Metabolites identified in gallbladder and bile of wild-type C57BL/6N mice

Gallbladders were removed intact with their bile from wild-type littermates in a study of mice lacking BAAT, the liver enzyme that conjugates bile acids to taurine or glycine. Animals were sampled at 3 or 8 weeks of age. Metabolites were identified by matching positive-mode LC-MS/MS fragment spectra to libraries.

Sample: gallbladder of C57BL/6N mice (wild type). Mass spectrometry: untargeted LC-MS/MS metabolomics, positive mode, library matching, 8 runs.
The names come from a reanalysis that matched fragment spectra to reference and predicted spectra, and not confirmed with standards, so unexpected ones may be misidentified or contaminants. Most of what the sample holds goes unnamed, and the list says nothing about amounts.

Compound,Runs identified in
Cholic acid,8/8
Glycocholic acid,8/8
Pantothenic acid,8/8
Riboflavin,8/8
Tryptophan,8/8
Spermidine,5/8

Cholic acid and glycocholic acid were matched in every gallbladder; taurocholic acid, normally the dominant mouse bile acid, was not among the library matches. Riboflavin was also present in all samples.